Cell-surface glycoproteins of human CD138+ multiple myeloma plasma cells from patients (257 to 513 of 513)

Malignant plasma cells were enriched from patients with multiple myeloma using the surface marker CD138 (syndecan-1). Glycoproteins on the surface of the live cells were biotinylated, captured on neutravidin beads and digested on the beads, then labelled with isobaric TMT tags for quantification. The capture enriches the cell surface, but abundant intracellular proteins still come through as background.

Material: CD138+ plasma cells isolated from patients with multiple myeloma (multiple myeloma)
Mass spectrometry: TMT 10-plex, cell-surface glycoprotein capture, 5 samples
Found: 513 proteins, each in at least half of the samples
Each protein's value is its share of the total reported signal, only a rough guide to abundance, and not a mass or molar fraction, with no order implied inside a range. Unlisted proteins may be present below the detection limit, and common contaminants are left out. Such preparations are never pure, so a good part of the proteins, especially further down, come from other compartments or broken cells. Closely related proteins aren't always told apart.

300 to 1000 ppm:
Gene,Accession,Annotated in
ACTR2,P61160,cytoplasm and cytoskeleton
ADAM10,O14672,cell membrane and Golgi
AFG3L2,Q9Y4W6,mitochondrion
AK3,Q9UIJ7,mitochondrion
ALDH2/ALDH1A1/ALDH1A3/…,P05091,mitochondrion
APOC3,P02656,secreted
APOOL,Q6UXV4,mitochondrion
ATP11B,Q9Y2G3,recycling endosome membrane and early endosome
ATP13A1,Q9HD20,endoplasmic reticulum
ATP1B1,P05026,cell membrane and apical cell membrane
ATP2A2,P16615,endoplasmic reticulum and sarcoplasmic reticulum membrane
ATP2B3/ATP2B4/ATP2B2/…,Q16720,cell membrane and presynaptic cell membrane
ATP5IF1,Q9UII2,mitochondrion
CADM1,Q9BY67,cell membrane and synapse
CD47,Q08722,cell membrane
CD55,P08174,cell membrane and secreted
CDC42,P60953,cell membrane and cytoplasm
CEMIP2,Q9UHN6,cell membrane
CLEC1B,Q9P126,membrane
DKC1,O60832,nucleus and nucleolus
DNAJC3,Q13217,endoplasmic reticulum
DSG2,Q14126,cell membrane and cell junction
EPCAM,P16422,lateral cell membrane and cell junction
ERGIC1,Q969X5,endoplasmic reticulum and Golgi
ERGIC2,Q96RQ1,endoplasmic reticulum and Golgi
ERP29,P30040,endoplasmic reticulum and melanosome
ERP44,Q9BS26,endoplasmic reticulum
ETFDH,Q16134,mitochondrion
EVI2B,P34910,membrane
F5,P12259,secreted
FAS,P25445,cell membrane and membrane raft
FGB,P02675,secreted
GLUD1/GLUD2,P00367,mitochondrion and endoplasmic reticulum
H1-5,P16401,nucleus and chromosome
H2BC11/H2BC21/H2BC3/…,P06899,nucleus and chromosome
HADHA,P40939,mitochondrion
HNRNPL,P14866,nucleus and nucleoplasm
HSP90AA1,P07900,nucleus and cytoplasm
HSPA4/HSPH1/HSPA4L,P34932,cytoplasm
IGF2R,P11717,Golgi and endosome membrane
IGKC,P01834,secreted and cell membrane
ILF3,Q12906,nucleus and nucleolus
LDHA,P00338,cytoplasm
LDHB,P07195,cytoplasm and mitochondrion
LMF2,Q9BU23,endoplasmic reticulum
LMNB1,P20700,nucleus
LRRC8D,Q7L1W4,cell membrane and endoplasmic reticulum
MPZL1,O95297,membrane
MRPS7,Q9Y2R9,mitochondrion
MSN,P26038,cell membrane and cytoplasm
MYL6/MYL6B,P60660,
NCKAP1L,P55160,cell membrane and cytoplasm
NDUFA10,O95299,mitochondrion
NIPSNAP1,Q9BPW8,mitochondrion
NIPSNAP2,O75323,mitochondrion
NME2P1/NME2/NME1,O60361,
NONO,Q15233,nucleus and nucleolus
NOP56,O00567,nucleus and nucleolus
NRAS/KRAS,P01111,cell membrane and Golgi
P2RX7,Q99572,cell membrane
PABPC1/PABPC4/PABPC1L/…,P11940,cytoplasm and stress granule
PARP1,P09874,chromosome and nucleus
PFN1,P07737,cytoplasm and cytoskeleton
PIEZO1,Q92508,endoplasmic reticulum and cell membrane
PLXNA1,Q9UIW2,cell membrane
PLXNC1,O60486,membrane
PPIB,P23284,virion and endoplasmic reticulum
PROS1,P07225,secreted
PRRC1,Q96M27,Golgi and cytoplasm
PTPRG,P23470,membrane
PTPRJ,Q12913,cell membrane and cell projection
PTTG1IP,P53801,membrane and cytoplasm
QSOX2,Q6ZRP7,membrane and secreted
RAB5C,P51148,cell membrane and early endosome membrane
RAP1B/RAP1A/RAP1BL,P61224,cell membrane and cytoplasm
RBM39,Q14498,nucleus
RHBDF2,Q6PJF5,endoplasmic reticulum and cell membrane
RPL18,Q07020,cytoplasm and cytosol
RPL19,P84098,cytoplasm
RPL27A,P46776,cytoplasm
RPL5,P46777,cytoplasm and nucleus
RPL9,P32969,cytoplasm
RPS4X,P62701,cytoplasm and nucleus
RUVBL1,Q9Y265,nucleus and nucleoplasm
SDC1,P18827,membrane and secreted
SELP,P16109,cell membrane
SEMA4D,Q92854,cell membrane
SLAMF1,Q13291,cell membrane and secreted
SLAMF7,Q9NQ25,membrane
SLC25A12,O75746,mitochondrion
SLC25A20,O43772,mitochondrion
SLC29A1,Q99808,basolateral cell membrane and apical cell membrane
SLC9A1,P19634,cell membrane and basolateral cell membrane
SPINT1,O43278,secreted and cytoplasm
SQOR,Q9Y6N5,mitochondrion
SRC/YES1,P12931,cell membrane and mitochondrion
SRP72,O76094,cytoplasm and endoplasmic reticulum
SSR4,P51571,endoplasmic reticulum
STOM,P27105,cell membrane and cytoplasm
SUCLG1,P53597,mitochondrion
TAP2,Q03519,endoplasmic reticulum
TAPBP,O15533,endoplasmic reticulum
TCP1,P17987,cytoplasm and cytosol
TFRC,P02786,cell membrane and melanosome
TMC8,Q8IU68,endoplasmic reticulum and Golgi
TMPO,P42167,nucleus and cytoplasm
TMT1A,Q9H8H3,lipid droplet and endoplasmic reticulum
TPP1,O14773,lysosome and melanosome
TRAM1,Q15629,endoplasmic reticulum
TSPAN31/TSPAN13,Q12999,membrane
USO1,O60763,cytoplasm and cytosol
VCP,P55072,cytoplasm and cytosol
WARS1,P23381,cytoplasm
XRCC5,P13010,nucleus and nucleolus
YWHAG,P61981,cytoplasm and cytosol
ZC3HAV1,Q7Z2W4,cytoplasm and nucleus

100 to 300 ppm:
Gene,Protein id,Annotated in
AK2,P54819,mitochondrion
ALCAM,Q13740,cell membrane and cell projection
ALDH1L2,Q3SY69,mitochondrion
ANXA2/ANXA2P2,P07355,secreted and extracellular space
ANXA6,P08133,cytoplasm and melanosome
ARHGAP45,Q92619,cytoplasm and cell projection
ATP5MG,O75964,mitochondrion
ATP5PO,P48047,mitochondrion
CCT3,P49368,cytoplasm
CD36,P16671,cell membrane and membrane raft
CD5,P06127,cell membrane
CNNM3,Q8NE01,cell membrane
CNPY3,Q9BT09,endoplasmic reticulum
CNTN1,Q12860,cell membrane
COPG1,Q9Y678,cytoplasm and Golgi
COX5B,P10606,mitochondrion
DCXR,Q7Z4W1,membrane
DDX21,Q9NR30,nucleus and nucleolus
DLAT,P10515,mitochondrion
EIF2S3B/EIF2S3,Q2VIR3,
ELOC,Q15369,nucleus
EMC1,Q8N766,endoplasmic reticulum
FCRL5,Q96RD9,cell membrane
FKBP11,Q9NYL4,membrane
FLVCR1,Q9Y5Y0,cell membrane and mitochondrion
GALNT7,Q86SF2,Golgi
GCN1,Q92616,cytoplasm
GOLIM4,O00461,Golgi and endosome membrane
GOLM2,Q6P4E1,membrane
GP5,P40197,membrane
GP6,Q9HCN6,cell membrane
HMGB2,P26583,nucleus and chromosome
HNRNPA1/HNRNPA1L2,P09651,nucleus and cytoplasm
HNRNPM,P52272,nucleus and nucleolus
HNRNPUL2,Q1KMD3,nucleus
HSPB1,P04792,cytoplasm and nucleus
IDH3A,P50213,mitochondrion
IFI16,Q16666,nucleus and cytoplasm
ITGA3,P26006,cell membrane and cell projection
ITGAL,P20701,cell membrane
IVD,P26440,mitochondrion
JAK1,P23458,endomembrane system
KHSRP,Q92945,nucleus and cytoplasm
LETM1,O95202,mitochondrion
LMNA,P02545,nucleus and nucleoplasm
LONP1,P36776,mitochondrion
LRRC59,Q96AG4,microsome membrane and endoplasmic reticulum
LYN,P07948,cell membrane and nucleus
MGAT1,P26572,Golgi and cytoplasm
MMP9,P14780,secreted and extracellular space
MYO1D,O94832,cytoplasm and perikaryon
NCAM1,P13591,cell membrane and secreted
NCLN,Q969V3,endoplasmic reticulum
NDUFS7,O75251,mitochondrion
NDUFV1,P49821,mitochondrion
NOP58,Q9Y2X3,nucleus and nucleolus
NUP210,Q8TEM1,nucleus and nuclear pore complex
PCBP1,Q15365,nucleus and cytoplasm
PCMT1,P22061,cytoplasm and cytosol
PHB1,P35232,mitochondrion and nucleus
PKM,P14618,cytoplasm and nucleus
PRKACB/PRKACG/PRKACA,P22694,cytoplasm and cell membrane
PRKCB,P05771,cytoplasm and nucleus
PTRH2,Q9Y3E5,mitochondrion
RAB6B/RAB6A,Q9NRW1,Golgi and endoplasmic reticulum
RAB7A,P51149,cytoplasmic vesicle and phagosome membrane
RARS1,P54136,cytoplasm and cytosol
RPL26L1/RPL26,Q9UNX3,
RPL34,P49207,cytoplasm and cytosol
RPL8,P62917,cytoplasm
RPS12,P25398,cytoplasm and nucleus
RPSA,P08865,cell membrane and cytoplasm
SARNP,P82979,nucleus
SCAMP3,O14828,membrane
SCARF1,Q14162,membrane
SEL1L,Q9UBV2,endoplasmic reticulum
SF3B3,Q15393,nucleus
SFXN1,Q9H9B4,mitochondrion
SHMT2,P34897,mitochondrion and cytoplasm
SLAMF6,Q96DU3,cell membrane
SLC12A2,P55011,basolateral cell membrane
SLC1A4,P43007,membrane and melanosome
SLC30A1,Q9Y6M5,cell membrane and basolateral cell membrane
SLC35B2,Q8TB61,Golgi
SLC43A3,Q8NBI5,basolateral cell membrane
SLC4A2,P04920,apical cell membrane and basolateral cell membrane
SLC5A6,Q9Y289,cell membrane and apical cell membrane
SND1,Q7KZF4,cytoplasm and nucleus
SRPRA,P08240,endoplasmic reticulum
STEAP3,Q658P3,endosome membrane
STIM1,Q13586,cell membrane and endoplasmic reticulum
SYNCRIP/HNRNPR,O60506,cytoplasm and microsome
TAGLN2,P37802,
TGOLN2,O43493,cell membrane and Golgi
TNFRSF18,Q9Y5U5,cell membrane and secreted
TRPV2,Q9Y5S1,cell membrane and cytoplasm
TUBB/TUBB2B/TUBB2A/…,P07437,cytoplasm and cytoskeleton
TUBB1,Q9H4B7,cytoplasm and cytoskeleton
VDAC3,Q9Y277,mitochondrion and membrane
VWF,P04275,secreted and extracellular space

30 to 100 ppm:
Gene name,Accession,Annotated in
ACOT9,Q9Y305,mitochondrion
ADCY6,O43306,cell membrane and cell projection
AIFM1,O95831,mitochondrion and cytoplasm
ALDH6A1,Q02252,mitochondrion
C16orf54,Q6UWD8,membrane
CCAR2,Q8N163,nucleus and cytoplasm
CCT8,P50990,cytoplasm and cytoskeleton
CD74,P04233,cell membrane and endoplasmic reticulum
CLPTM1L,Q96KA5,endoplasmic reticulum
CXADR,P78310,cell membrane and basolateral cell membrane
DLD,P09622,mitochondrion and nucleus
FH,P07954,mitochondrion and cytoplasm
FHL1,Q13642,cytoplasm and nucleus
GNB1,P62873,
H1-10,Q92522,nucleus and chromosome
HK1,P19367,mitochondrion and cytoplasm
HP1BP3,Q5SSJ5,nucleus and chromosome
HSD17B10,Q99714,mitochondrion
LAMP5,Q9UJQ1,cell membrane and cytoplasmic vesicle
MT-CO2,P00403,mitochondrion
MYBBP1A,Q9BQG0,cytoplasm and nucleus
PFKL,P17858,cytoplasm
PLP2,Q04941,membrane
PRKCSH,P14314,endoplasmic reticulum
PTGS1,P23219,microsome membrane and endoplasmic reticulum
RACK1,P63244,cell membrane and cytoplasm
RBMXL1/RBMX/RBMXL2/…,Q96E39,nucleus
ROR2,Q01974,cell membrane
RPS14,P62263,cytoplasm and nucleus
S100A9,P06702,secreted and cytoplasm
SF3A1,Q15459,nucleus
SLC26A6,Q9BXS9,cell membrane and apical cell membrane
SLC2A5,P22732,apical cell membrane and cell membrane
SLCO4A1,Q96BD0,cell membrane
SNU13,P55769,nucleus and nucleolus
SUCLG2,Q96I99,mitochondrion
TRAP1,Q12931,mitochondrion
TREML2,Q5T2D2,cell membrane
TSPAN14,Q8NG11,cell membrane
TXN,P10599,nucleus and cytoplasm
WDR1,O75083,cytoplasm and cytoskeleton